CSLF6 – Probable mixed-linked glucan synthase 6 in Oryza sativa [Q84UP7]

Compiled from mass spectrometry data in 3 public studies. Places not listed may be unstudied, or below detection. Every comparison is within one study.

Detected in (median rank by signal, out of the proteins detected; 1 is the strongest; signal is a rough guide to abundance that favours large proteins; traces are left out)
seed | #1500 of 6000 (1 study)
leaf (Oryza sativa with Magnaporthe oryzae) | #1500 of 2300 (1 study)
leaf | #2400 of 5400 (2 studies, 1300 to 3600)

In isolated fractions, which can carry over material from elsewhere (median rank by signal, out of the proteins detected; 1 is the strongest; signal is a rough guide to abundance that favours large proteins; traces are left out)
shoot, extracellular vesicles | #1100 of 3900 (1 study)

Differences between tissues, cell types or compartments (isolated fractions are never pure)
Oryza sativa; seed vs leaf: 3.2× higher (n=3)